# TFT1 (14-3-3 protein 1), Solanum lycopersicum

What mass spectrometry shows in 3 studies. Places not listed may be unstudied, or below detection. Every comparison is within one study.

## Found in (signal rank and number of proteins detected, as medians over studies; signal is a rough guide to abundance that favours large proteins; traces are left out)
* stamen: #780 of 2100 (1 study)
* leaf: #910 of 2100 (1 study)

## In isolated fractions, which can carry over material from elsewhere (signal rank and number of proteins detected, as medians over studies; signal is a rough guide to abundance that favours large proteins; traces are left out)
* phloem exudate: #450 of 1900 (1 study)